Cryptococcus neoformans CNAG_05762 (Large subunit acidic ribosomal protein P2)

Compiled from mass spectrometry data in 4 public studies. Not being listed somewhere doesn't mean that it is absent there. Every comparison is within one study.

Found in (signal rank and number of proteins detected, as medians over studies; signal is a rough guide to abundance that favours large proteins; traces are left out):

* cultured cells [#76 of 2700 (3 studies, 28 to 78)]

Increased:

* hypervirulent isolate UgCl422 vs reference strain KN99α, in Cryptococcus neoformans serotype A strains cultured in YPD broth: 2.3x (n=4)

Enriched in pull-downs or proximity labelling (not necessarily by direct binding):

* Dnj4-HA pull-down vs untagged wild-type control, in anti-HA pull-downs from Cryptococcus neoformans var. grubii H99 cells grown in YPD: 3x (n=2)